## Niban1 Protein Niban 1, Mus musculus (entries 1 to 186 of 372)

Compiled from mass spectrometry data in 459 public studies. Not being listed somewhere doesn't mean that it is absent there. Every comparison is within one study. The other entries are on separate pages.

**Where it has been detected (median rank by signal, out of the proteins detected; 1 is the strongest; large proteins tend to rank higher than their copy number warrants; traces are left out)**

MutuDC cells  #100 of 6400 (1 study)
alveolar macrophages  #91 of 4000 (1 study)
peritoneal mast cells  #130 of 4700 (1 study)
blood basophils  #130 of 3700 (1 study)
nucleus pulposus  #140 of 4300 (1 study)
dorsal root ganglion macrophages  #130 of 1900 (1 study)
lung neutrophils  #200 of 4000 (2 studies, 180 to 210)
spinal cord macrophages  #340 of 8400 (1 study)
NSC-34 cells  #350 of 6300 (1 study)
RAW264.7 cells (Mus musculus with Streptococcus suis)  #260 of 2800 (1 study)
sperm  #330 of 4600 (2 studies, 260 to 390)
lymph node fibroblastic reticular cells  #260 of 2800 (1 study)
B cells  #450 of 7500 (1 study)
distal colon  #420 of 6000 (1 study)
thoracic aorta  #360 of 4400 (2 studies, 300 to 420)
liver-recruited macrophages  #380 of 4600 (1 study)
monocytic MDSCs  #240 of 1900 (1 study)
synovial fluid  #250 of 2000 (1 study)
bone marrow neutrophils  #360 of 4000 (3 studies, 200 to 890)
Hoxb8-derived neutrophils  #360 of 3900 (1 study)
preosteoclasts  #450 of 5600 (1 study)
small mesenteric artery  #200 of 1100 (1 study)
mast cells  #510 of 6600 (1 study)
aortic root  #340 of 2400 (1 study)
NCU10K cells  #410 of 3600 (1 study)
superior mesenteric artery  #340 of 2400 (1 study)
pericytes  #490 of 5000 (1 study)
splenic red pulp macrophages  #590 of 6400 (1 study)
pancreatic cancer cells  #640 of 7100 (1 study)
lacrimal gland  #290 of 1500 (1 study)
proximal colon  #620 of 5900 (1 study)
lung fibroblasts  #670 of 7100 (1 study)
aorta  #440 of 2800 (6 studies, 230 to 660)
skin fibroblasts  #620 of 5400 (1 study)
colon epithelium (Mus musculus with Citrobacter rodentium)  #690 of 6300 (1 study)
bone marrow monocytes  #560 of 4100 (1 study)
LLC cells  #660 of 5500 (1 study)
fetal liver HSPCs  #540 of 3800 (1 study)
J774A.1 cells  #700 of 5900 (1 study)
cecum  #600 of 4200 (1 study)
aortic arch  #410 of 1900 (2 studies, 160 to 660)
cortical thymic epithelial cells  #520 of 2900 (1 study)
alveolar type 2 cells  #600 of 3700 (1 study)
pancreas  #630 of 4000 (4 studies, 120 to 830)
bone marrow-derived macrophages (Mus musculus with Mycobacterium avium)  #470 of 2100 (1 study)
B16-F10 cells  #900 of 7400 (1 study)
colon  #610 of 3300 (12 studies, middle half 540 to 700)
tenocytes  #830 of 6200 (1 study)
colon epithelial cells  #810 of 5800 (4 studies, 660 to 1500)
mIMCD-3 cells  #760 of 5100 (2 studies, 640 to 880)
stomach  #940 of 7700 (3 studies, 870 to 960)
intestinal smooth muscle  #340 of 960 (1 study)
iKras PDAC cells  #790 of 5100 (1 study)
Hoxb8-derived macrophages  #790 of 5100 (2 studies, 710 to 880)
periodontal ligament  #250 of 500 (1 study)
TtT/GF cells  #500 of 2000 (1 study)
colon (Mus musculus with Citrobacter rodentium)  #780 of 4700 (1 study)
bone marrow-derived macrophages  #750 of 4300 (12 studies, middle half 540 to 960)
ML-1 cells  #960 of 7000 (1 study)
large intestine  #980 of 7300 (1 study)
fibroblasts  #920 of 6400 (2 studies, 420 to 1400)
forearm bone  #940 of 6400 (1 study)
gonadal white adipocytes  #1000 of 7600 (1 study)
forepaw  #710 of 3500 (1 study)
BMA3.1A7 cells  #900 of 5500 (1 study)
lung tumor  #910 of 5500 (1 study)
spleen  #1100 of 7000 (10 studies, middle half 880 to 1800)
diaphragm  #1000 of 6100 (1 study)
lymph node T cells  #1100 of 7000 (1 study)
pelvis  #1000 of 6100 (1 study)
blastocyst  #900 of 4400 (3 studies, 360 to 1700)
lung  #990 of 5400 (20 studies, middle half 700 to 1100)
femur  #1100 of 6200 (1 study)
calvaria  #930 of 4600 (1 study)
gastric epithelial cells  #920 of 4400 (1 study)
lineage-negative bone marrow cells  #900 of 4000 (1 study)
γδT17 cells  #1100 of 6100 (1 study)
immortalized macrophages  #850 of 3400 (2 studies, 740 to 960)
blood myeloid cells  #1100 of 6000 (1 study)
bone marrow  #970 of 4400 (4 studies, 700 to 1800)
immortalized bone marrow-derived macrophages  #1000 of 4800 (4 studies, 730 to 4200)
subcutaneous white adipose tissue  #1200 of 6100 (3 studies, 1100 to 2200)
E0771 cells  #1200 of 6000 (1 study)
natural killer cells  #1000 of 4600 (2 studies, 920 to 1200)
RAW264.7 cells  #1100 of 4900 (5 studies, 670 to 1900)
macrophages  #1200 of 5500 (2 studies, 860 to 1400)
B16 cells  #1200 of 5600 (1 study)
orthotopic ovarian tumor  #480 of 930 (1 study)
Y1 cells  #940 of 3400 (1 study)
dorsal root ganglion  #1500 of 7900 (3 studies, 840 to 1600)
bone marrow-derived dendritic cells  #920 of 2900 (2 studies, 540 to 1300)
Pfa1 cells  #1100 of 4100 (1 study)
subcutaneous adipose tissue  #1400 of 6200 (2 studies, 1100 to 1600)
visceral adipose tissue  #1400 of 6300 (2 studies, 1300 to 1400)
CT26 cells  #810 of 2100 (1 study)
3T3-L1 adipocytes  #970 of 3000 (1 study)
bone marrow inflammatory monocytes  #1500 of 6700 (1 study)
middle cerebral artery  #590 of 1100 (1 study)
paw skin  #1500 of 6900 (2 studies)
induced regulatory T cells  #1100 of 3800 (1 study)
sublingual gland  #1100 of 3900 (1 study)
CD4+ T cells  #1600 of 7100 (7 studies, 880 to 3200)
peritoneal exudate cells  #1300 of 4700 (1 study)
cultured microglia  #1600 of 7000 (1 study)
lung tumor-derived cells  #800 of 1800 (1 study)
cortical astrocytes  #1500 of 6500 (1 study)
kidney medullary cells  #1200 of 4200 (1 study)
epididymal white adipose tissue  #1400 of 5500 (4 studies, 510 to 1500)
heart left ventricle  #1400 of 5000 (3 studies, 980 to 2200)
peripheral nerve  #1100 of 2900 (1 study)
kidney (Mus musculus with Mouse kidney parvovirus)  #900 of 2100 (1 study)
ileum  #1200 of 3800 (2 studies, 970 to 1500)
CD8+ T cells  #1600 of 6700 (14 studies, middle half 1400 to 2200)
submandibular gland  #1300 of 3900 (1 study)
cornea  #690 of 1100 (1 study)
sciatic nerve  #1500 of 5500 (6 studies, 720 to 2400)
pancreatic cancer organoids  #1500 of 5100 (1 study)
tendon  #1300 of 3600 (1 study)
embryonic fibroblasts  #1700 of 6400 (17 studies, middle half 1300 to 3200)
activated splenocytes  #1500 of 5000 (1 study)
thymus  #1900 of 7900 (2 studies, 1800 to 2000)
testis  #1700 of 5900 (7 studies, 970 to 2200)
ovary  #1900 of 6900 (2 studies, 1100 to 2600)
forebrain  #2000 of 7600 (1 study)
soleus muscle  #1500 of 4500 (6 studies, 1100 to 2400)
T cells  #1800 of 6100 (3 studies, 1300 to 2000)
mammary xenograft tumor (Homo sapiens with Mus musculus)  #2100 of 8100 (1 study)
intestine  #2000 of 7600 (3 studies, 1900 to 3500)
bone marrow-derived dendritic cells (Mus musculus with Murine coronavirus)  #1200 of 2600 (1 study)
RIL-175 cells  #1000 of 1900 (1 study)
trachea  #860 of 1300 (1 study)
skin  #1200 of 2600 (4 studies, 980 to 2100)
brown adipose tissue  #1600 of 4700 (8 studies, middle half 1500 to 2100)
flexor digitorum brevis muscle  #990 of 1700 (1 study)
Th2 cells  #2100 of 7200 (2 studies, 1800 to 2300)
AML cells  #1900 of 5600 (1 study)
intestinal epithelial cells  #2100 of 7300 (1 study)
right atrium  #1800 of 5500 (2 studies, 1800 to 1900)
N9 microglia  #2000 of 6300 (1 study)
Th17 cells  #1700 of 4600 (2 studies, 1600 to 1800)
muscle  #1500 of 3500 (2 studies, 1300 to 1700)
skeletal muscle  #1600 of 3800 (6 studies, 1100 to 3000)
quadriceps muscle  #1800 of 4700 (2 studies, 1500 to 2100)
back skin  #1600 of 3600 (1 study)
kidney abscess (Mus musculus with Staphylococcus aureus)  #1200 of 2100 (1 study)
microglia  #2100 of 6100 (8 studies, middle half 1900 to 2500)
abscess interface (Mus musculus with Staphylococcus aureus)  #1300 of 2200 (1 study)
pancreatic islets  #2100 of 5900 (5 studies, 840 to 3000)
Neuro-2a cells  #2000 of 5200 (4 studies, 1000 to 3500)
Pfa1 embryonic fibroblasts  #1200 of 1900 (1 study)
glomeruli  #2700 of 9700 (1 study)
brain endothelial cells  #1800 of 4300 (5 studies, 930 to 2700)
kidney  #2100 of 5800 (20 studies, middle half 1600 to 2500)
heart  #1900 of 4800 (14 studies, middle half 1300 to 2600)
adipose tissue  #2300 of 6500 (1 study)
left atrium  #2000 of 5300 (2 studies, 1900 to 2200)
prostate  #1600 of 3100 (2 studies, 880 to 2200)
cancer-associated fibroblasts  #2100 of 5500 (1 study)
activated T cells  #1400 of 2300 (1 study)
pancreatic epithelial cells  #2100 of 5400 (1 study)
small cell lung cancer cells  #2200 of 5700 (1 study)
small intestine  #2300 of 6000 (2 studies, 1900 to 2700)
LM3 cells  #2200 of 5800 (1 study)
calvarial osteoblasts  #2100 of 4800 (1 study)
T-cell blasts  #1900 of 4100 (1 study)
liver sinusoidal endothelial cells  #2400 of 6500 (1 study)
activated B cells  #2600 of 7800 (2 studies, 1300 to 4000)
back skin dermis  #1300 of 1900 (1 study)
cytotoxic T cells  #2500 of 6600 (5 studies, 1800 to 3300)
kidney tubules  #2500 of 6600 (1 study)
gonadal adipose tissue  #2500 of 6400 (1 study)
blood progenitor cells  #2800 of 8300 (1 study)
lung adenocarcinoma cells  #2300 of 5500 (1 study)
saliva  #1700 of 2700 (1 study)
peritoneal macrophages  #2700 of 6800 (1 study)
cerebral microvessels  #1600 of 2300 (1 study)
muscle-tendon junction  #2000 of 3400 (1 study)
circle of Willis  #2200 of 4000 (1 study)
spleen T cells  #2100 of 3300 (1 study)
pluripotent stem cells  #3100 of 7000 (1 study)
tibialis anterior muscle  #2000 of 3000 (1 study)
gastrocnemius muscle  #2600 of 4700 (2 studies, 2500 to 2700)
liver  #2900 of 5700 (47 studies, middle half 2300 to 3500)
intestinal crypts  #2500 of 4100 (1 study)
retina  #3000 of 5900 (4 studies, 1200 to 4700)
cortical cultures  #2600 of 4200 (1 study)